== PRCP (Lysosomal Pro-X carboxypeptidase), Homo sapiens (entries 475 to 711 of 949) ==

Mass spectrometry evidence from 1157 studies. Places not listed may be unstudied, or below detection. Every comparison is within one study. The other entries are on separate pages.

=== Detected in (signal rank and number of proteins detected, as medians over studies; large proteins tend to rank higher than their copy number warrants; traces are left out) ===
- KG-1 cells; rank 2700 of 6000 (1 study)
- SiHa cells (Homo sapiens with Human papillomavirus type 16); rank 2200 of 3900 (1 study)
- spleen; rank 2000 of 3200 (1 study)
- JHOC-5 cells; rank 2900 of 6900 (2 studies, 2700 to 3100)
- OKF6/TERT1 cells; rank 2300 of 4100 (1 study)
- liver metastasis; rank 3000 of 7000 (1 study)
- HCT-15 cells; rank 2700 of 5900 (2 studies, 2500 to 2900)
- bronchial epithelial cells (Homo sapiens with Severe acute respiratory syndrome coronavirus 2); rank 2600 of 5400 (1 study)
- MDA-MB-231 cells; rank 2800 of 6400 (13 studies, middle half 2300 to 4000)
- bone marrow stromal stem cells; rank 2200 of 3700 (1 study)
- pancreas; rank 2600 of 5500 (2 studies, 2400 to 2900)
- KURAMOCHI cells; rank 2500 of 5100 (1 study)
- MCF-7 cells; rank 2800 of 6000 (20 studies, middle half 2100 to 3800)
- HT-1080 cells; rank 2500 of 5000 (5 studies, 1900 to 2600)
- H4 cells; rank 2600 of 5100 (1 study)
- Huh7 cells; rank 3100 of 7400 (9 studies, middle half 2400 to 3700)
- Expi293F cells; rank 2100 of 3400 (1 study)
- parietal cortex; rank 2200 of 3700 (1 study)
- hCMEC/D3 cells; rank 2700 of 5500 (2 studies, 1300 to 4000)
- CuFi-5 cells; rank 2200 of 3700 (1 study)
- HCC1937 cells; rank 2300 of 4100 (1 study)
- colon cancer cells; rank 2800 of 6100 (1 study)
- bronchial epithelial cells (Homo sapiens with Severe acute respiratory syndrome-related coronavirus); rank 2700 of 5400 (1 study)
- MCF7-TR cells; rank 2000 of 3100 (1 study)
- MM.1S cells; rank 2900 of 6400 (4 studies, 1200 to 4400)
- conventional CD4+ T cells; rank 2000 of 3000 (1 study)
- rectal cancer; rank 2300 of 4000 (1 study)
- CHME3 cells; rank 2200 of 3800 (1 study)
- T-ALL cells; rank 3200 of 7500 (1 study)
- naive T cells; rank 2700 of 5400 (1 study)
- Ishikawa cells; rank 2700 of 5400 (2 studies, 2100 to 3200)
- CD4+ CAR-T cells; rank 2600 of 5100 (1 study)
- LS1034 cells; rank 3300 of 7900 (1 study)
- BT40 cells; rank 2500 of 4600 (1 study)
- H1792 cells; rank 2000 of 2900 (1 study)
- ChiPS4 cells; rank 2300 of 3900 (1 study)
- osteosarcoma cells; rank 3100 of 7100 (1 study)
- pancreatic stroma; rank 2700 of 5300 (1 study)
- BT-20 cells; rank 2900 of 6000 (2 studies, 1900 to 3900)
- CaOV3 cells; rank 2700 of 5000 (1 study)
- Burkitt lymphoma tumor; rank 2600 of 4900 (1 study)
- HFFF2 cells (Homo sapiens with Human betaherpesvirus 5); rank 3100 of 6800 (1 study)
- NCI-H1568 cells; rank 3200 of 7200 (1 study)
- OCI-AML5 cells; rank 2900 of 5900 (1 study)
- colon mucosa; rank 2600 of 4600 (2 studies, 2400 to 2800)
- substantia nigra; rank 2700 of 5000 (2 studies)
- KBM-7 cells; rank 3300 of 7500 (1 study)
- myocardium; rank 2900 of 6000 (1 study)
- SIG-M5 cells; rank 2900 of 5800 (1 study)
- Panc-1 cells; rank 3100 of 6600 (5 studies, 2200 to 3500)
- heart; rank 2200 of 3500 (2 studies, 1900 to 2600)
- A2780 cells; rank 3300 of 7300 (3 studies, 2700 to 3300)
- ovarian carcinoma; rank 2500 of 4400 (1 study)
- HaCaT cells; rank 3600 of 9000 (2 studies, 2700 to 4600)
- femoral artery; rank 2300 of 3600 (1 study)
- A549-ACE2 cells; rank 3000 of 6300 (1 study)
- occipital cortex; rank 2400 of 3800 (1 study)
- meibomian gland carcinoma cells; rank 2400 of 3800 (1 study)
- giant cell tumor of bone cells; rank 3200 of 7000 (1 study)
- colorectal cancer organoids; rank 3100 of 6300 (2 studies, 2700 to 3500)
- SW480 and SW620 cells; rank 2300 of 3700 (1 study)
- left ventricle; rank 2900 of 5600 (4 studies, 470 to 2900)
- SeAx cells; rank 2300 of 3500 (1 study)
- AGS cells; rank 2800 of 5300 (3 studies, 2700 to 3000)
- right atrium; rank 2800 of 5200 (2 studies, 2700 to 3000)
- DAOY cells; rank 3000 of 5900 (2 studies, 2700 to 3300)
- right atrial appendage; rank 2500 of 3900 (1 study)
- A375 cells; rank 3000 of 5900 (12 studies, middle half 2600 to 3200)
- left atrium; rank 2900 of 5300 (1 study)
- Huh7 cells (Homo sapiens with Severe acute respiratory syndrome coronavirus 2); rank 3500 of 7600 (1 study)
- 293T cells; rank 2900 of 5400 (2 studies, 2000 to 3900)
- transplanted colon organoids; rank 3300 of 6700 (1 study)
- cultured cancer cells; rank 3700 of 8300 (1 study)
- HFFF-TERT fibroblasts (Homo sapiens with Human betaherpesvirus 5); rank 3400 of 7000 (2 studies, 2200 to 4500)
- kidney tubules; rank 2800 of 5000 (1 study)
- HPNE cells; rank 2800 of 4900 (1 study)
- anterior lens capsule; rank 3000 of 5500 (1 study)
- MFM223 and MDA-MB-231 cells; rank 3400 of 6900 (1 study)
- blastocyst; rank 3100 of 5800 (1 study)
- H1299 cells; rank 3500 of 7500 (2 studies, 2000 to 5100)
- BeWo b30 cells; rank 2600 of 4000 (1 study)
- 143B cells; rank 2700 of 4500 (1 study)
- SK-MEL-28 cells; rank 3400 of 7000 (2 studies, 2100 to 4700)
- MCF10A cells; rank 3500 of 7300 (4 studies, 3100 to 4000)
- colorectal tumor; rank 3200 of 6100 (3 studies, 2200 to 3200)
- KCNR cells; rank 3900 of 8700 (1 study)
- LM2 cells; rank 3500 of 7100 (1 study)
- Huh7 xenograft tumor (Homo sapiens with Mus musculus); rank 2700 of 4400 (1 study)
- hepatocytes; rank 2900 of 4800 (4 studies, 2100 to 3000)
- Calu-3 cells (Homo sapiens with Severe acute respiratory syndrome coronavirus 2); rank 3600 of 7400 (2 studies, 2700 to 4500)
- H441 cells; rank 3700 of 7700 (2 studies, 3400 to 3900)
- craniopharyngioma; rank 2500 of 3600 (1 study)
- THP-1 macrophages (Homo sapiens with Vaccinia virus); rank 3600 of 7200 (1 study)
- RKO cells; rank 3500 of 7100 (4 studies, 2500 to 4800)
- VL-17A cells; rank 3300 of 6100 (1 study)
- Capan-2 cells; rank 3000 of 4900 (1 study)
- SD-1 cells; rank 3200 of 5700 (1 study)
- OVSAHO cells; rank 3000 of 5000 (1 study)
- 1BR3-hTERT cells; rank 3600 of 7400 (1 study)
- MDA-MB-415 cells; rank 2700 of 4000 (1 study)
- temporal cortex; rank 3100 of 5300 (1 study)
- embryoid bodies; rank 3600 of 7200 (1 study)
- MCF7 and T47D cells; rank 3700 of 7400 (1 study)
- SK-OV-3 cells; rank 3000 of 4900 (2 studies, 2800 to 3100)
- interventricular septum; rank 3200 of 5400 (1 study)
- PSN1 cells; rank 4000 of 8900 (1 study)
- A549 cells; rank 3600 of 7200 (17 studies, middle half 2400 to 4000)
- 451Lu cells; rank 2700 of 4000 (1 study)
- colon; rank 2900 of 4400 (5 studies, 1500 to 3600)
- Panc 10.05 cells; rank 3200 of 5500 (1 study)
- hippocampus; rank 3100 of 5000 (2 studies, 3000 to 3200)
- heart left ventricle; rank 3600 of 6800 (2 studies, 2600 to 4600)
- MIA PaCa-2 cells; rank 3400 of 6100 (7 studies, 2700 to 3900)
- A549 cells (Homo sapiens with Human adenovirus C serotype 5); rank 3300 of 5600 (1 study)
- A1847 cells; rank 2900 of 4400 (1 study)
- LS174T cells; rank 3400 of 6000 (1 study)
- T2 cells; rank 3000 of 4700 (1 study)
- A549-ACE2 cells (Homo sapiens with Severe acute respiratory syndrome coronavirus 2); rank 3500 of 6300 (1 study)
- EGI-1 cells; rank 3400 of 5800 (1 study)
- 293T cells (Homo sapiens with Severe acute respiratory syndrome coronavirus 2); rank 3900 of 7600 (1 study)
- SNU-C5 cells (Homo sapiens with Escherichia coli); rank 4300 of 9100 (1 study)
- SaOS-2 cells; rank 3800 of 7000 (1 study)
- CD4+ T cells; rank 4000 of 7700 (2 studies, 3500 to 4400)
- oral squamous cell carcinoma; rank 3000 of 4600 (1 study)
- LPS141 cells; rank 3700 of 6600 (1 study)
- SNU-C5 cells; rank 4100 of 8000 (1 study)
- SCC13 cells; rank 3000 of 4400 (1 study)
- BT-549 cells; rank 3800 of 7000 (3 studies, 1100 to 4400)
- germinal vesicle oocytes; rank 3600 of 6000 (1 study)
- pancreatic neuroendocrine neoplasm; rank 3900 of 7000 (1 study)
- THP-1 cells (Homo sapiens with Semliki Forest virus); rank 3300 of 4900 (1 study)
- liver spheroids; rank 3600 of 5900 (1 study)
- MAST109 cells; rank 4400 of 8700 (1 study)
- white matter; rank 3400 of 5200 (2 studies, 2400 to 4400)
- KMS-34 cells; rank 3200 of 4700 (1 study)
- MDA-MB-468 cells; rank 3900 of 7000 (2 studies, 2100 to 5800)
- DKFZ-BT40 cells; rank 3600 of 5600 (1 study)
- MRC-5 cells (Homo sapiens with Simian adenovirus Y25 with Severe acute respiratory syndrome coronavirus 2); rank 3700 of 5900 (1 study)
- CA1 region of hippocampus; rank 3500 of 5300 (1 study)
- COR-L24 cells; rank 4500 of 8500 (1 study)
- HCCLM3 cells; rank 3800 of 5800 (1 study)
- mammary xenograft tumor (Homo sapiens with Mus musculus); rank 4400 of 8100 (1 study)
- HEL92.1.7 cells; rank 3800 of 5800 (1 study)
- Huh7 cells (Homo sapiens with MERS coronavirus); rank 4100 of 6900 (1 study)
- HFFF-TERT fibroblasts; rank 4200 of 6900 (2 studies, 3400 to 5000)
- LS180 cells; rank 5300 of 11000 (1 study)
- DU145 cells; rank 4000 of 6000 (1 study)
- Mast97 cells; rank 4800 of 8700 (1 study)
- colon organoids; rank 4200 of 6800 (1 study)
- A549 cells (Homo sapiens with Simian adenovirus Y25 with Severe acute respiratory syndrome coronavirus 2); rank 4100 of 6400 (1 study)
- urothelial cells; rank 4500 of 7500 (1 study)
- enteroids; rank 4200 of 6300 (1 study)
- luminal progenitor cells; rank 4000 of 5800 (1 study)
- urothelial cells (Homo sapiens with BK polyomavirus); rank 4600 of 7500 (1 study)
- colon goblet cells; rank 4400 of 6800 (1 study)
- HFFF-TERT fibroblasts (Homo sapiens with Vaccinia virus); rank 4400 of 6900 (2 studies, 3900 to 5000)
- MOLT-4 cells; rank 4200 of 6100 (1 study)
- NALM-6 cells; rank 4900 of 8100 (1 study)
- hippocampal graft (Homo sapiens with Mus musculus); rank 4800 of 7600 (1 study)
- fibroblasts (Homo sapiens with human cytomegalovirus); rank 4400 of 6600 (1 study)
- HT-29 cells; rank 5100 of 8600 (2 studies, 3800 to 6400)
- KM12C cells; rank 4600 of 6800 (1 study)
- cancer cell lines; rank 4700 of 6900 (2 studies, 4300 to 5000)
- SW1990 cells; rank 4800 of 7000 (1 study)
- 1321N1 cells; rank 6200 of 11000 (1 study)
- MD55A3 cells; rank 5300 of 7700 (1 study)
- SW1463 cells; rank 5700 of 8600 (1 study)

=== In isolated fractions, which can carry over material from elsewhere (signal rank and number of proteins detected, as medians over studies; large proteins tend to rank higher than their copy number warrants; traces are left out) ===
- HEK293T cells, lysosomes; rank 70 of 2700 (1 study)
- SUIT-2 cells, culture medium; rank 69 of 1900 (1 study)
- HEK293T cells, culture medium; rank 73 of 1600 (1 study)
- MIA PaCa-2 cells, culture medium; rank 100 of 2500 (3 studies, 21 to 240)
- K562 cells, lysosomes; rank 130 of 3700 (1 study)
- A549 cells, late endosomes (Homo sapiens with Influenza A virus); rank 200 of 7200 (1 study)
- IMR-90 cells, lysosomes; rank 89 of 1300 (1 study)
- RKO cells, culture medium; rank 140 of 2200 (1 study)
- HEK293 cells, culture medium; rank 130 of 1300 (1 study)
- SK-N-BE(2)-C cells, plasma membrane; rank 270 of 4900 (1 study)
- urine, extracellular vesicles; rank 220 of 2800 (2 studies, 170 to 270)
- NBL-S cells, plasma membrane; rank 320 of 4800 (1 study)
- 1411H cells, culture medium; rank 150 of 990 (1 study)
- HUVEC, culture medium; rank 260 of 3100 (1 study)
- MDA-MB-231 cells, culture medium; rank 250 of 2700 (3 studies, 150 to 540)
- iPSC-derived cardiomyocytes, culture medium; rank 190 of 1500 (1 study)
- engineered vascular tissue, soluble extract; rank 480 of 8100 (1 study)
- PANC-1 cells, culture medium; rank 230 of 1600 (3 studies, 39 to 380)
- H1975 cells, culture medium; rank 200 of 1200 (1 study)
- cerebrospinal fluid, extracellular vesicles; rank 210 of 1300 (1 study)
- SW1573 cells, culture medium; rank 200 of 970 (1 study)
- SH-SY5Y cells, plasma membrane; rank 440 of 4600 (1 study)
- iPSC-derived astrocytes, culture medium; rank 370 of 3100 (1 study)
- NB-EBC1 cells, plasma membrane; rank 480 of 5000 (1 study)
- cerebrospinal fluid, bead-enriched fraction; rank 210 of 880 (1 study)
- SW480 cells, culture medium; rank 440 of 3700 (2 studies, 310 to 560)
- A431 cells, culture medium; rank 250 of 1100 (1 study)
- substantia nigra, neuromelanin granules; rank 320 of 1800 (1 study)
- NGP cells, plasma membrane; rank 600 of 5500 (1 study)
- ARPE-19 cells, late endosomes; rank 400 of 2400 (1 study)
- HCC4018 cells, culture medium; rank 320 of 1500 (1 study)
- NLF cells, plasma membrane; rank 560 of 4300 (1 study)
- ASC52telo cells, extracellular vesicles; rank 520 of 3700 (1 study)
- substantia nigra pars compacta, neuromelanin granules; rank 290 of 1200 (1 study)
- brain microvascular endothelial cells, culture medium; rank 360 of 1700 (1 study)
- cerebrospinal fluid, depleted of abundant proteins; rank 340 of 1400 (2 studies, 150 to 520)
- A549 cells, early endosomes (Homo sapiens with Influenza A virus); rank 780 of 7400 (1 study)
- K562 cells, mitochondria insoluble fraction; rank 480 of 2700 (1 study)
- OMM2.5 cells, extracellular vesicles; rank 380 of 1600 (1 study)
- ARPE-19 cells, early endosomes; rank 480 of 2600 (1 study)
- metastatic melanoma tissue, extracellular vesicles; rank 750 of 6000 (1 study)
- Caco-2 cells, culture medium; rank 440 of 2100 (2 studies, 400 to 480)
- breast fibroblasts, extracellular vesicles; rank 430 of 1900 (1 study)
- adipocytes, culture medium; rank 420 of 1600 (1 study)
- IMR-90 cells, soluble fraction; rank 890 of 7100 (1 study)
- colorectal cancer organoids, culture medium; rank 640 of 3700 (1 study)
- LS1034 cells, culture medium; rank 810 of 5700 (1 study)
- angular gyrus, sarkosyl-insoluble fraction; rank 680 of 4000 (1 study)
- blood plasma, depleted of abundant proteins; rank 560 of 2600 (2 studies, 530 to 590)
- kidney organoids, cellular fraction; rank 720 of 4100 (1 study)
- retina, lysis buffer extract; rank 750 of 4400 (1 study)
- dental pulp stem cells, culture medium; rank 540 of 2300 (1 study)
- pancreatic ductal adenocarcinoma cells, secretome; rank 640 of 3100 (1 study)
- K562 cells, lysosomal insoluble fraction; rank 720 of 3600 (1 study)
- brain microvascular endothelial cells, extracellular vesicles; rank 570 of 2200 (2 studies, 300 to 830)
- skin, amyloid fibril extract; rank 520 of 1900 (1 study)
- engineered vascular tissue, ECM-enriched extract (guanidine); rank 1100 of 7800 (1 study)
- HCT116 cells, membranes; rank 750 of 3800 (1 study)
- foreskin fibroblasts, cytoplasm; rank 960 of 5900 (1 study)
- HCT116 cells, culture medium; rank 610 of 2400 (1 study)
- stem cells from human exfoliated deciduous teeth, culture medium; rank 600 of 2100 (1 study)
- glioblastoma cells, culture medium; rank 660 of 2400 (1 study)
- HCT116 cells, nucleus; rank 940 of 4700 (1 study)
- 3D bone model, culture medium; rank 650 of 2300 (1 study)
- SH-SY5Y cells, cell surface; rank 660 of 2300 (1 study)
- SH-SY5Y cells, mitochondria; rank 760 of 3000 (1 study)
- HEK293T cells, REEP5-positive ER membrane vesicles; rank 850 of 3700 (1 study)
- HEK293 cells, mitochondria; rank 1100 of 5200 (4 studies, 380 to 1500)
- HNSCC cell lines, culture medium; rank 860 of 3000 (1 study)
- U2OS cells, mitochondrial membranes; rank 960 of 3600 (1 study)